I79_016449 (U6 snRNA-associated Sm-like protein LSm2), Cricetulus griseus [G3HZE8]

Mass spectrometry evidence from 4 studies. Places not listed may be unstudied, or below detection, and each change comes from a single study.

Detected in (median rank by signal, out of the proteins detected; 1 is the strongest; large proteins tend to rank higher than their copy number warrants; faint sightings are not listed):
CHO-K1GS cells: no. 1500 of 4700 (1 study)
CHO-K1 cells: no. 1800 of 4400 (3 studies, 1300 to 2700)

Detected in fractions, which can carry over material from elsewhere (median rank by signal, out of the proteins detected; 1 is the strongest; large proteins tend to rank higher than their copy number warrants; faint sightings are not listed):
CHO cells, subcellular fractions pooled: no. 1400 of 4600 (1 study)